Title: Deoxymugineic acid synthase 1 (DMAS1), Oryza sativa

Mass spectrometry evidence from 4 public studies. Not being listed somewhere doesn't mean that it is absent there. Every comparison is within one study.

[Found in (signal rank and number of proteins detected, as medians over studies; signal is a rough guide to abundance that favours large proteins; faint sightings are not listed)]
- leaf: no. 2400 of 6800 (2 studies, 1600 to 3200)
- seedling: no. 1900 of 4200 (1 study)
- seed: no. 3000 of 6000 (1 study)

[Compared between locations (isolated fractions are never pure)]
- seed vs leaf — Oryza sativa — 3.5-fold higher (n=3)